Title: Vitis vinifera VIT_12s0028g01080 23 kDa subunit of oxygen evolving system of photosystem II [A5B1D3]

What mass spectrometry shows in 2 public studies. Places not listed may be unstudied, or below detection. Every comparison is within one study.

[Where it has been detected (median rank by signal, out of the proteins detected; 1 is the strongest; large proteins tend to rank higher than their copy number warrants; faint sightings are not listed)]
• berry mesocarp — no. 42 of 1400 (1 study)
• berry skin — no. 84 of 1000 (1 study)
• berry skin (Vitis vinifera with Vitis berlandieri with Vitis riparia) — no. 100 of 1000 (1 study)
• berry skin (Vitis vinifera with Vitis labrusca) — no. 240 of 820 (1 study)

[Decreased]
• berry mesocarp of Niagara Rosada grapevine | post-veraison vs pre-veraison | 2.4-fold (n=3)
• berry mesocarp of Niagara Rosada grapevine | post-veraison vs veraison | 2-fold (n=3)